# Drosophila melanogaster Sbf – SET domain binding factor, isoform B

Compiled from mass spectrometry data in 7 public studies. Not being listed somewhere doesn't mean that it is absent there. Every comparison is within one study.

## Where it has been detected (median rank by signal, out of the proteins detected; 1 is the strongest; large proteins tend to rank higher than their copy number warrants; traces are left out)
• larva  no. 1300 of 5000 (1 study)
• prepupa  no. 1800 of 6900 (1 study)
• S2R+ cells  no. 1500 of 4200 (1 study)
• testis  no. 2300 of 5700 (1 study)
• head  no. 2500 of 5300 (3 studies, 2200 to 3600)

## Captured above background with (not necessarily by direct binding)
• anti-BRP immunoprecipitation vs IgG control [immunoprecipitates from synaptosome preparations of adult Drosophila melanogaster heads]: 8.8x (n=4)